Arabidopsis thaliana Bifunctional aspartate aminotransferase and glutamate/aspartate-prephenate aminotransferase (PAT)

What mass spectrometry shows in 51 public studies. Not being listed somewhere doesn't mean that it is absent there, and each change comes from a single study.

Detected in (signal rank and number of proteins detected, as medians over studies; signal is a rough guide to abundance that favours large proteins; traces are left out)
cultured cells  #640 of 3500 (3 studies, 520 to 1200)
root  #840 of 5700 (6 studies, 270 to 1400)
leaf epidermis  #820 of 3700 (1 study)
cell suspension culture  #1000 of 4800 (1 study)
seedling  #1300 of 4800 (14 studies, middle half 1000 to 1400)
seed  #1700 of 7800 (1 study)
leaf epidermis (Arabidopsis thaliana with Fusarium graminearum)  #1100 of 3600 (1 study)
whole plant  #1400 of 4600 (5 studies, 1000 to 2700)
leaf  #1300 of 3000 (9 studies, middle half 1100 to 1600)
shoot  #1600 of 4400 (5 studies, 1200 to 2300)
dry seed  #1500 of 2800 (1 study)
rosette  #1800 of 3800 (3 studies, 1200 to 2500)
embryo  #1300 of 1900 (1 study)
seedling (Arabidopsis thaliana with Actinacidiphila cocklensis)  #1600 of 2400 (1 study)
seedling (Arabidopsis thaliana with Actinacidiphila bryophytorum)  #1600 of 2400 (1 study)

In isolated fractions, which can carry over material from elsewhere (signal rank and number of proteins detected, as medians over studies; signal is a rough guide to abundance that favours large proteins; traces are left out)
hypocotyl, cytosol  #670 of 2900 (1 study)
cell suspension culture, soluble fraction  #1100 of 6000 (1 study)
seed, polysomes  #1300 of 6400 (1 study)
seed, monosomes  #1700 of 5900 (1 study)

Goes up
72 h white light vs 0 h (etiolated) [whole seedlings of Arabidopsis thaliana Col-0 grown 3 days in the dark]: 1.9× (n=3)
96 h white light vs 0 h (etiolated) [whole seedlings of Arabidopsis thaliana Col-0 grown 3 days in the dark]: 2.1× (n=3)
nitrogen starvation vs control with nitrogen [Arabidopsis thaliana Col-0 plants]: 2.3× (n=4)
nitrogen starvation vs control with nitrogen, in atg5 knockout [Arabidopsis thaliana plants]: 2.1× (n=4)
nitrogen starvation vs control with nitrogen, in atg7 knockout [Arabidopsis thaliana plants]: 2.1× (n=4)
nitrogen starvation vs control with nitrogen, in atg8 nine-gene mutant [Arabidopsis thaliana plants]: 2× (n=4)

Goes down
phosphate vs phosphate-starved [Arabidopsis thaliana suspension cell cultures]: 1.6× (n=4)
low phosphate with jasmonic acid vs control medium [chromatin-enriched fraction of 5-day-old etiolated Arabidopsis thaliana Col-0 seedling shoots]: 4.6× (n=3)
gun1-101 clpc1 double mutant (20 days) vs wild type (11 days) [seedlings of Arabidopsis thaliana Col-0]: 1.6× (n=3)
lincomycin vs untreated, in Col-0 [6-day-old Arabidopsis thaliana Col-0 seedlings]: 1.5× (n=3)
var1-1 mutant vs wild type, under cold stress at 12 °C [whole Arabidopsis thaliana plants]: 1.5× (n=3)

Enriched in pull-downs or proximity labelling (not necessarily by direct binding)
YFP-PAD4 pull-down vs YFP alone [GFP-trap pull-downs from rosette leaves of Arabidopsis thaliana 6 h after Pf0-1 avrRps4 infiltration]: 3.3× (n=4)
SAG101-YFP pull-down vs YFP alone [GFP-trap pull-downs from rosette leaves of Arabidopsis thaliana 6 h after Pf0-1 avrRps4 infiltration]: 2.8× (n=4)
SWP73B-YFP pull-down vs YFP-only control [anti-GFP pull-downs from three-week-old Arabidopsis thaliana plants]: 3.2× (n=6)
SWP73A-YFP pull-down vs YFP-only control [anti-GFP pull-downs from three-week-old Arabidopsis thaliana plants]: 3.8× (n=6)